Title: Rfxap – Regulatory factor X-associated protein, Mus musculus

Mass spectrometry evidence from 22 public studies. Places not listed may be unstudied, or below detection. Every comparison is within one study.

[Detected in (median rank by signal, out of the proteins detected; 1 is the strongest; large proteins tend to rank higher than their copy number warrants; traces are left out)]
peritoneal macrophages  #2800 of 6800 (1 study)
retina  #3100 of 7700 (1 study)
neural progenitor cells  #3100 of 6300 (1 study)
ovary  #4200 of 7900 (1 study)
Th2 cells  #4400 of 7200 (1 study)
B cells  #4000 of 6000 (1 study)
testis  #4900 of 8300 (2 studies, 3700 to 6100)
microglia  #4500 of 6700 (2 studies, 4300 to 4600)
CD8+ T cells  #5000 of 7900 (1 study)
IMG microglial cells  #5200 of 8300 (1 study)
T cells  #5000 of 7400 (1 study)
thymus  #5300 of 8000 (1 study)

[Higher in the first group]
early pachytene vs zygotene spermatocytes — sorted male germ cells from mouse testis — 1.5-fold (n=3)
cold (5 °C) vs thermoneutral (30 °C), 3 weeks — subcutaneous white adipose tissue of male C57BL/6J mice — 2.4-fold (n=5)

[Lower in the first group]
Myc knockout vs control — splenic follicular B cells from mice, sorted and activated in culture with anti-IgM and IL-4 for 24 h — 1.5-fold (n=3)
anti-CD40 + IL-4 (40 h) vs naive — B cells purified from lymph nodes of adult C57BL/6 mice — 1.8-fold (n=3)
anti-IgM (40 h) vs naive — B cells purified from lymph nodes of adult C57BL/6 mice — 1.8-fold (n=3)
anti-IgM + anti-CD40 (40 h) vs naive — B cells purified from lymph nodes of adult C57BL/6 mice — 1.7-fold (n=3)
anti-IgM + anti-CD40 + IL-4 (40 h) vs naive — B cells purified from lymph nodes of adult C57BL/6 mice — 1.8-fold (n=3)
anti-IgM + IL-4 (40 h) vs naive — B cells purified from lymph nodes of adult C57BL/6 mice — 2-fold (n=3)
Compound 27 Elovl1 inhibitor (5 days) vs vehicle — cytoplasmic fraction of bone marrow cells from INR leukemic mice co-cultured with bone marrow endothelial cells — 1.5-fold (n=3)
Ctu1 knockout vs control, both with 50 nM rapamycin — mouse EPP2 pancreatic cancer cells with doxycycline-induced Cas9 — 1.6-fold (n=5)
Elp3 knockout vs control, both with 50 nM rapamycin — mouse EPP2 pancreatic cancer cells with doxycycline-induced Cas9 — 1.7-fold (n=5)
50 nM rapamycin (40 h) vs DMSO in Ctu1 knockout cells — mouse EPP2 pancreatic cancer cells with doxycycline-induced Cas9 — 1.9-fold (n=5)
50 nM rapamycin (40 h) vs DMSO in Elp3 knockout cells — mouse EPP2 pancreatic cancer cells with doxycycline-induced Cas9 — 1.7-fold (n=5)
24 h 2D culture of primary hepatocytes vs whole liver — primary hepatocytes isolated from liver of adult male C57BL/6NTac mice and 2D-cultured vs liver of adult male C57BL/6NTac mice — 4.9-fold (n=8)
Ddx41 KI/KI knock-in vs wild type — retina of mice — 1.6-fold (n=3)
imiquimod with vehicle gel vs vehicle gel only — back skin of adult mice — 2.5-fold (n=6)

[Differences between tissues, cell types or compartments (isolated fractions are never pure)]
pDC vs cDC2 — Mus musculus — 1.7-fold lower (n=4)

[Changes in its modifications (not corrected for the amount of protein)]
S139 phosphorylation (Q8VCG9): HBSS starvation (1 h) vs fed DMEM, in ULK1-re-expressing cells — ULK1/ULK2 double knockout mouse embryonic fibroblasts — 1.8-fold higher (n=5)